**Fjoh_0023 Type I phosphodiesterase/nucleotide pyrophosphatase, Flavobacterium johnsoniae [A5FP14]**

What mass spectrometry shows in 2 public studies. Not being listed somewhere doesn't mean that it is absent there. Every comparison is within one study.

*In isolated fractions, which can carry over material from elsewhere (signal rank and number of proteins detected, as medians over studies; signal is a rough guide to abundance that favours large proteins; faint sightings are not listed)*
• cultured cells, soluble fraction: #260 of 2400 (1 study)
• cultured cells, membranes: #330 of 1700 (2 studies, 280 to 380)
• cultured cells, culture medium: #340 of 1200 (1 study)